**Kinesin-like protein (C4B63_46g15), Trypanosoma cruzi [A0A2V2V3P5]**

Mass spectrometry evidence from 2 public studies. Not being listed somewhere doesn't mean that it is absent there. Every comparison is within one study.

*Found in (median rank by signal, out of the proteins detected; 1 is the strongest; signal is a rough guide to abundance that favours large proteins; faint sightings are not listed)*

cultured cells (Trypanosoma cruzi with Rattus norvegicus) [rank 490 of 3100 (1 study)]
cultured cells [rank 1500 of 3200 (1 study)]
trypomastigotes [rank 1400 of 2300 (1 study)]

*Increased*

Trypanosoma cruzi Sylvio X10 metacyclic trypomastigotes purified from culture vs Trypanosoma cruzi Sylvio X10 epimastigotes from axenic culture; metacyclic trypomastigotes vs epimastigotes: 1.8× (n=4)
Trypanosoma cruzi Sylvio X10 amastigotes purified from infected H9-C2 cardiomyocyte cultures vs Trypanosoma cruzi Sylvio X10 epimastigotes from axenic culture; amastigotes vs epimastigotes: 3.8× (n=4)
Trypanosoma cruzi Sylvio X10 cell culture-derived trypomastigotes from infected H9-C2 cardiomyocyte cultures vs Trypanosoma cruzi Sylvio X10 epimastigotes from axenic culture; cell-derived trypomastigotes vs epimastigotes: 2.9× (n=4)